**Abhd3 (Phospholipase ABHD3) in Mus musculus**

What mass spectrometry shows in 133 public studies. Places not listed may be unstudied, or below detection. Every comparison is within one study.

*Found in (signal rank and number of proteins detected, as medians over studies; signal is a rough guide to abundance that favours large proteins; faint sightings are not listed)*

astrocytes; #1600 of 6200 (1 study)
brain endothelial cells; #2200 of 4900 (4 studies, 1900 to 3000)
cortical GFP-negative cells; #2100 of 4700 (1 study)
forebrain; #2800 of 7600 (1 study)
brainstem; #2300 of 5000 (2 studies, 1900 to 2600)
cerebellum; #2500 of 6000 (6 studies, 1700 to 2800)
hepatocytes; #2600 of 6600 (3 studies, 2200 to 3300)
intestine; #2800 of 7600 (3 studies, 2500 to 4800)
spinal cord; #2400 of 5300 (2 studies, 2200 to 2600)
MIN6 cells; #3100 of 8300 (1 study)
Purkinje cells; #1700 of 2600 (1 study)
small intestine epithelium; #2200 of 4200 (2 studies, 2100 to 2400)
kidney tubules; #2700 of 6100 (2 studies, 2500 to 3000)
liver-recruited macrophages; #2500 of 4600 (1 study)
cortex; #3000 of 6700 (1 study)
thalamus; #3600 of 8800 (1 study)
liver; #2800 of 5400 (55 studies, middle half 2100 to 3300)
kidney; #3000 of 5900 (12 studies, middle half 2800 to 3300)
cerebral cortex; #3800 of 8600 (1 study)
hippocampus; #3400 of 6500 (11 studies, middle half 3200 to 3800)
brain; #3900 of 6900 (15 studies, middle half 3100 to 4300)
jejunum; #4200 of 7600 (2 studies, 3000 to 5300)
hypothalamus; #3900 of 6700 (4 studies, 3400 to 5000)
cardiomyocytes; #3700 of 5800 (2 studies, 3400 to 4000)
striatum; #4300 of 7800 (3 studies, 4100 to 5000)
testis; #5300 of 8900 (2 studies, 5000 to 5500)
dorsal root ganglion; #5500 of 8800 (2 studies, 4900 to 6000)
retina; #5000 of 7300 (1 study)
microglia; #5400 of 8300 (2 studies, 4500 to 6300)
subcutaneous adipose tissue; #5800 of 8700 (1 study)
visceral adipose tissue; #6100 of 8700 (1 study)

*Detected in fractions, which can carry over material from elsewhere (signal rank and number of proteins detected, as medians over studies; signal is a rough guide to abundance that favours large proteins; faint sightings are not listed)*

inferior colliculus, synaptosome-enriched P2 fraction; #1400 of 4700 (1 study)
brain microvessels, microvascular fragments; #2200 of 9100 (1 study)

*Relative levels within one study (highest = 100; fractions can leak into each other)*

dorsal spinal cord 100, dorsal root ganglion 49

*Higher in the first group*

4 weeks vs 1 week of age [brain of C57BL/6J mice]: 3× (n=9)
oxaliplatin (50 uM, 48 h) vs vehicle [cultured dorsal root ganglion explants of adult wild-type mice]: 1.6× (n=4)
differentiated enterocyte-like state (Wnt inhibition with IWP-2) vs crypt-like state (Wnt stimulation with CHIR99021) [mini-gut organoids grown from mouse Lgr5+ intestinal stem cells in Matrigel]: 2.1× (n=3)
differentiated (Wnt inhibition, IWP-2) vs crypt-like (Wnt stimulation, CHIR99021) [mini-gut organoids grown in Matrigel from mouse Lgr5+ intestinal stem cells]: 2.2× (n=3)
4 weeks vs 1 week of age [kidney of C57BL/6J mice]: 3.9× (n=10)
HCC recurrence vs no recurrence [distant normal liver tissue of mice with hepatocellular carcinoma]: 2.8× (n=7)
high-fat diet vs low-fat diet [liver of mice]: 1.5× (n=5)
glutamatergic neuron-specific Fbxo7 knockout vs wild type [synaptic membrane fraction from striatum of mice]: 2.1× (n=3)
cold (5 °C) vs thermoneutral (30 °C), 3 weeks [subcutaneous white adipose tissue of male C57BL/6J mice]: 1.8× (n=5)

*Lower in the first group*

unilateral ureteral obstruction vs sham operation [kidney of adult mice]: quantified only in Sham (n=5)
DEN-induced tumor vs saline-treated liver [mitochondria isolated from liver of adult C3H/HeJ mice]: 1.9× (n=8)
liver-specific Lonp1 knockout vs wild type [liver of mice]: 2.8× (n=3)
high-fat diet vs control diet [visceral white adipose tissue of adult male C57BL/6 mice]: 2.5× (n=6)

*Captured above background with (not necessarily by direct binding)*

APEX2-CDK3 proximity labeling vs control AAV [biotin-phenol proximity-labeled streptavidin pull-downs from AAV-infected primary mouse cortical neurons]: 3.3× (n=3)

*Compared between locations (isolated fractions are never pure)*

GFP-positive interneurons vs GFP-negative cells, both sham [Mus musculus]: 2.3× lower (n=6)
dorsal spinal cord vs dorsal root ganglia [Mus musculus]: 2× higher (n=6)
villi vs crypts, both pair-fed [Mus musculus]: 5.1× higher (n=7)
kidney vs brain [Mus musculus]: 1.5× higher (n=2)
kidney vs liver, ZT7 [Mus musculus nuclear extract]: 2.3× lower (n=3)
lobule layer 8 vs lobule layer 1 [hepatocytes sorted by CD73 and E-cadherin from mouse liver]: 2× lower (n=5)
liver vs brain [Mus musculus]: 1.5× higher (n=2)
lung vs kidney [Mus musculus]: quantified only in kidney (n=3)
lung vs liver, ZT10 [Mus musculus nuclear extract]: quantified only in Liver ZT10 (n=3)